**Major facilitator superfamily (MFS) profile domain-containing protein (C06H5.6) in Caenorhabditis elegans**

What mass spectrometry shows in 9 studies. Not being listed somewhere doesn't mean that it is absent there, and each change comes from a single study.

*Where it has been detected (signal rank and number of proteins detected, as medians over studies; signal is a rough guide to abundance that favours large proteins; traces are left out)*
- intestine: rank 1100 of 2100 (1 study)
- whole organism: rank 2800 of 5100 (2 studies, 2700 to 2900)
- whole body: rank 2900 of 4900 (2 studies, 2600 to 3100)
- whole animal: rank 3500 of 5500 (2 studies, 3400 to 3700)

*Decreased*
- UV-B (60 mJ/cm2, 6 h) vs mock treatment [whole L1 larvae of Caenorhabditis elegans (wild type N2)]: 2× (n=5)
- UV-B (60 mJ/cm2, 6 h) vs mock treatment [whole L1 larvae of Caenorhabditis elegans lin-52(n771) mutants]: 2.5× (n=5)
- day 6 vs day 0, wild type [insoluble protein aggregates from Caenorhabditis elegans]: quantified only in wt D0 (n=3)
- day 15 vs day 1 of adulthood, wild type [whole adult C. elegans worms]: quantified only in WT day 1 (n=4)
- adult day 12 vs adult day 2, both control RNAi [whole adult Caenorhabditis elegans worms fed E. coli HT115]: 1.7× (n=5)

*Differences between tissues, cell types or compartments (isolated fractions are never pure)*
- gonad vs intestine, tissue pooled from five worms [Caenorhabditis elegans]: quantified only in intestine, 5 worms (n=4)
- gonad vs intestine [Caenorhabditis elegans]: quantified only in intestine (n=3)